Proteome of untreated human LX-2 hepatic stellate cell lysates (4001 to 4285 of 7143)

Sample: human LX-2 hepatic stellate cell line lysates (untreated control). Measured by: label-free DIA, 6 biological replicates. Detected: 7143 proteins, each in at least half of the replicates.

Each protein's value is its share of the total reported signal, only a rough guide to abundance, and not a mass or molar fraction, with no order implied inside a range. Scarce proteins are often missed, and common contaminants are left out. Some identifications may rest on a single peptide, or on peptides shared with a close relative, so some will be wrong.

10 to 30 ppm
symbol	accession
ABAT	P80404
ABHD16A	O95870
ACAD8	Q9UKU7
ACADSB	P45954
ACOT8	O14734
ACP2	P11117
ADAMTS5	Q9UNA0
AGTRAP	Q6RW13
AIFM2	Q9BRQ8
AKAP13	Q12802
AKAP9	Q99996
ALDH5A1	P51649
ALG1	Q9BT22
ALKBH5	Q6P6C2
ANKRD44	Q8N8A2
ANTXR1	Q9H6X2
AP3M2	P53677
APLF	Q8IW19
APOE	P02649
ARL15	Q9NXU5
ARL6IP4	Q66PJ3
ARMC6	Q6NXE6
ARMC8	Q8IUR7
AS3MT	Q9HBK9
ASAP1	Q9ULH1
ATAD1	Q8NBU5
BAG5	Q9UL15
BCL2L13	Q9BXK5
BIN3	Q9NQY0
BIRC6	Q9NR09
BMPR2	Q13873
BRD2	P25440
BSDC1	Q9NW68
C19orf25	Q9UFG5
CAPN7	Q9Y6W3
CBLB	Q13191
CCBE1	Q6UXH8
CCDC90B	Q9GZT6
CCDC91	Q7Z6B0
CCNA2	P20248
CD99L2	Q8TCZ2
CDC20	Q12834
CDK12	Q9NYV4
CDK6	Q00534
CENPF	P49454
CENPH	Q9H3R5
CEP192	Q8TEP8
CEP76	Q8TAP6
CHCHD1	Q96BP2
CHD1	O14646
CKAP2	Q8WWK9
CKB	P12277
COG1	Q8WTW3
COL1A2	P08123
COL4A2	P08572
CORO1A	P31146
CPSF1	Q10570
CREB1	P16220
CREBBP	Q92793
CUTC	Q9NTM9
DCLK2	Q8N568
DDX11	Q96FC9
DDX55	Q8NHQ9
DHODH	Q02127
DHRS11	Q6UWP2
DIS3L2	Q8IYB7
DKK1	O94907
DNLZ	Q5SXM8
EARS2	Q5JPH6
EED	O75530
ELL	P55199
ELOF1	P60002
EMC3	Q9P0I2
EPS8L2	Q9H6S3
ETS1	P14921
EXD2	Q9NVH0
EYA3	Q99504
FAM111A	Q96PZ2
FAM168B	A1KXE4
FAM91A1	Q658Y4
FARP1	Q9Y4F1
FBXW11	Q9UKB1
FCHO2	Q0JRZ9
FHIP2A	Q5W0V3
FHIP2B	Q86V87
FITM2	Q8N6M3
FOSL2	P15408
FRMD8	Q9BZ67
FUT8	Q9BYC5
GCA	P28676
GCC1	Q96CN9
GDAP1	Q8TB36
GFM2	Q969S9
GGA3	Q9NZ52
GID8	Q9NWU2
GIGYF1	O75420
GINS4	Q9BRT9
GLA	P06280
GLT8D1	Q68CQ7
GMDS	O60547
GMNN	O75496
GMPR	P36959
GNAO1	P09471
GNL3	Q9BVP2
GNPDA2	Q8TDQ7
GOLPH3L	Q9H4A5
GREM1	O60565
GSTZ1	O43708
GULP1	Q9UBP9
HMMR	O75330
HSPA2	P54652
ICAM1	P05362
IER3IP1	Q9Y5U9
ITM2C	Q9NQX7
KIF14	Q15058
KIF1C	O43896
KIRREL1	Q96J84
LAMB2	P55268
LARP4	Q71RC2
LARP4B	Q92615
LAS1L	Q9Y4W2
LBH	Q53QV2
LLPH	Q9BRT6
LMCD1	Q9NZU5
LRRC8C	Q8TDW0
MACO1	Q8N5G2
MAN1A1	P33908
MAP2K7	O14733
MECP2	P51608
MED1	Q15648
MED23	Q9ULK4
MFAP1	P55081
MGLL	Q99685
MICOS10	Q5TGZ0
MINPP1	Q9UNW1
MIS12	Q9H081
MKLN1	Q9UL63
MKRN2	Q9H000
MLH1	P40692
MNAT1	P51948
MOCS2	O96007
MORF4L1	Q9UBU8
MOXD1	Q6UVY6
MPG	P29372
MRPL41	Q8IXM3
MRPL42	Q9Y6G3
MRPL44	Q9H9J2
MRPS18A	Q9NVS2
MRPS35	P82673
MTMR12	Q9C0I1
MTRR	Q9UBK8
MYLK2	Q9H1R3
MZT1	Q08AG7
NAA35	Q5VZE5
NAGLU	P54802
NDC1	Q9BTX1
NDUFAF4	Q9P032
NFKBIE	O00221
NMRAL1	Q9HBL8
NOL3	O60936
NRBF2	Q96F24
NT5C3B	Q969T7
NUDT15	Q9NV35
OSTM1	Q86WC4
PAPOLA	P51003
PARG	Q86W56
PARP2	Q9UGN5
PARVB	Q9HBI1
PCCA	P05165
PCSK9	Q8NBP7
PDGFC	Q9NRA1
PDRG1	Q9NUG6
PDZD11	Q5EBL8
PHF23	Q9BUL5
PIGBOS1	A0A0B4J2F0
PITPNM1	O00562
PMF1	Q6P1K2
PNPLA2	Q96AD5
POLB	P06746
PPDPF	Q9H3Y8
PPP1R12C	Q9BZL4
PPP2CB	P62714
PPP4R2	Q9NY27
PPP4R3A	Q6IN85
PPP4R3B	Q5MIZ7
PRKACB	P22694
PRKD2	Q9BZL6
PRXL2C	Q7RTV5
PTGR3	Q8N4Q0
PTK2B	Q14289
PTPRA	P18433
PUDP	Q08623
PUS1	Q9Y606
PVR	P15151
PXDN	Q92626
PXMP4	Q9Y6I8
PYCARD	Q9ULZ3
PYCR3	Q53H96
QNG1	Q5T6V5
RAB29	O14966
RAB3D	O95716
RABEP1	Q15276
RABL2A/RABL2B	Q9UBK7
RALGPS2	Q86X27
RARS2	Q5T160
RDH14	Q9HBH5
REPS1	Q96D71
RHOB	P62745
RNF123	Q5XPI4
RPIA	P49247
RRP36	Q96EU6
RWDD1	Q9H446
SCPEP1	Q9HB40
SDHC	Q99643
SENP3	Q9H4L4
SEPTIN10	Q9P0V9
SHOC2	Q9UQ13
SIL1	Q9H173
SIRPB1	O00241
SLC16A2	P36021
SLC25A12	O75746
SLC25A40	Q8TBP6
SLC25A46	Q96AG3
SLC2A3	P11169
SLC39A11	Q8N1S5
SLC43A3	Q8NBI5
SMARCA1	P28370
SNRNP27	Q8WVK2
SORT1	Q99523
SPOUT1	Q5T280
SRGAP1	Q7Z6B7
SRR	Q9GZT4
STARD7	Q9NQZ5
STAU2	Q9NUL3
STEAP3	Q658P3
STX3	Q13277
SUGP1	Q8IWZ8
TAF6	P49848
TARBP1	Q13395
TBC1D2B	Q9UPU7
TFCP2	Q12800
THOC7	Q6I9Y2
TIMELESS	Q9UNS1
TKFC	Q3LXA3
TLE4	Q04727
TMEM179B	Q7Z7N9
TMF1	P82094
TOM1L2	Q6ZVM7
TONSL	Q96HA7
TOPBP1	Q92547
TOX4	O94842
TRAM2	Q15035
TRAPPC2/TRAPPC2B	P0DI81
TREX1	Q9NSU2
TRIM32	Q13049
TRIM5	Q9C035
TRIM65	Q6PJ69
TRMT1	Q9NXH9
TRMT61A	Q96FX7
TSC2	P49815
TSPAN14	Q8NG11
TST	Q16762
TTC19	Q6DKK2
UBAC2	Q8NBM4
UBE2E1	P51965
UBE4A	Q14139
UBR1	Q8IWV7
UNG	P13051
UPF2	Q9HAU5
UQCC1	Q9NVA1
USF2	Q15853
USP16	Q9Y5T5
USP25	Q9UHP3
VPS13A	Q96RL7
VPS13C	Q709C8
VPS50	Q96JG6
VPS51	Q9UID3
XIAP	P98170
YTHDF1	Q9BYJ9
ZC3HC1	Q86WB0
ZCCHC8	Q6NZY4
ZFAND6	Q6FIF0
ZFYVE16	Q7Z3T8
ZFYVE21	Q9BQ24
ZWINT	O95229